**rlmD (23S rRNA (uracil(1939)-C(5))-methyltransferase RlmD), Bordetella pertussis**

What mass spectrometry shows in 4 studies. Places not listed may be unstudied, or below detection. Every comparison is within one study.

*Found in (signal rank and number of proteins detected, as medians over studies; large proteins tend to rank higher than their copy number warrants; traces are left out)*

- cultured cells | rank 640 of 1500 (4 studies, 390 to 780)

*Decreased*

- iron-depleted vs iron-replete medium, wild type, in Bordetella pertussis Tohama I cultured in Steiner-Scholte medium: 14x (n=4)
- iron-depleted vs iron-replete medium, hfq mutant, in Bordetella pertussis Tohama I cultured in Steiner-Scholte medium: 2.2x (n=4)
- JN1 rplN 5'-UTR mutant vs wild type, in Bordetella pertussis Tohama I bacterial cells grown in Stainer-Scholte medium: 2.1x (n=3)